Title: ZEAMMB73_Zm00001d018623, Photosynthetic NDH subunit of lumenal location 3 chloroplastic, Zea mays [A0A1D6HQR2]

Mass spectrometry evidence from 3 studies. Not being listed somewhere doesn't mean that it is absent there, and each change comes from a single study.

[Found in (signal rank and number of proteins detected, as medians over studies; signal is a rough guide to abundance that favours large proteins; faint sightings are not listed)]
* leaf (Zea mays with Bipolaris maydis)	#87 of 680 (1 study)
* leaf	#400 of 1700 (1 study)

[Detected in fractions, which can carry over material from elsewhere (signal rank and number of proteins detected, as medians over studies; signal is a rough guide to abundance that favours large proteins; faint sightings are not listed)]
* leaf, depleted of abundant proteins	#470 of 2100 (1 study)

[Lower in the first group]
* drought (10 days) vs well-watered, in inbred B73 [RuBisCO-depleted leaf extracts of maize inbred B73]: 2.7× (n=3)